== Rubrerythrin (BT_3182), Bacteroides thetaiotaomicron [Q8A2X3] ==

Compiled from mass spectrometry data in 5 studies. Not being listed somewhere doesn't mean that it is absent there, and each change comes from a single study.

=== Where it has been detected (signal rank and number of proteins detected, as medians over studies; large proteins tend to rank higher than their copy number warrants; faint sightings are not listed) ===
- cultured cells  no. 54 of 1900 (4 studies, 29 to 73)
- cultured cells (Bacteroides thetaiotaomicron with Agathobacter rectalis)  no. 84 of 2000 (1 study)

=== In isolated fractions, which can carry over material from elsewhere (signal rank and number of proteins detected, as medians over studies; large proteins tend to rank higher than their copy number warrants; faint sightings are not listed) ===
- cultured cells, membranes  no. 670 of 3200 (1 study)

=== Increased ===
- BT1221 (G6PDH) deletion vs wild type, in whole cells of Bacteroides thetaiotaomicron VPI-5482: 1.5× (n=6)